Os01g0238500 aminodeoxychorismate lyase in Oryza sativa [Q5NAM3]

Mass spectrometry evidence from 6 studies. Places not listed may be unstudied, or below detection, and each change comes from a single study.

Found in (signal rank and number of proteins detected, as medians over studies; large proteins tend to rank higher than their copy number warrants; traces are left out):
- leaf [#800 of 7500 (5 studies, 240 to 2100)]
- leaf (Oryza sativa with Schizotetranychus oryzae) [#260 of 510 (1 study)]
- shoot (Oryza sativa with Rhizoctonia solani) [#1900 of 4300 (1 study)]
- shoot [#2200 of 4300 (1 study)]
- seed [#3700 of 6000 (1 study)]

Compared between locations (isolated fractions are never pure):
- seed vs leaf [Oryza sativa]: 2.7x lower (n=3)